**UNC45B, unc-45 homolog B (C. elegans) in Equus caballus [ENSECAP00000002969]**

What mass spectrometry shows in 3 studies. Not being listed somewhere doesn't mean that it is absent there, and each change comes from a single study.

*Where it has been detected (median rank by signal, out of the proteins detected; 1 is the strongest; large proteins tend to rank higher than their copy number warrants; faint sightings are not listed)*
• left ventricle: rank 420 of 4500 (1 study)
• right ventricle: rank 440 of 4600 (1 study)
• right atrium: rank 1000 of 3900 (2 studies, 390 to 1700)
• left atrium: rank 1400 of 3100 (3 studies, 400 to 1700)